# Solute carrier family 12 member 9 (SLC12A9) in Sus scrofa

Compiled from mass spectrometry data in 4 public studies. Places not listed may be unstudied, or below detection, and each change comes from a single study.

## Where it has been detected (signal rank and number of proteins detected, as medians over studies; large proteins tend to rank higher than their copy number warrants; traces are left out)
  lung; no. 3200 of 6100 (1 study)
  endometrium; no. 3200 of 5100 (1 study)
  pancreatic ductal organoids; no. 4700 of 8300 (1 study)
  pituitary gland; no. 4400 of 6400 (1 study)